B0AZL7 – cDNA, FLJ79457, highly similar to Insulin-like growth factor-binding proteincomplex acid labile chain in Homo sapiens

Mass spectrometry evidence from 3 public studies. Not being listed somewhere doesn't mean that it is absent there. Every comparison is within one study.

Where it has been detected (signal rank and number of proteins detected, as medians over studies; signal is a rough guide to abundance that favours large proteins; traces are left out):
kidney perfusate: no. 92 of 310 (1 study)
mitral valve: no. 300 of 780 (1 study)
blood platelets: no. 2500 of 4100 (1 study)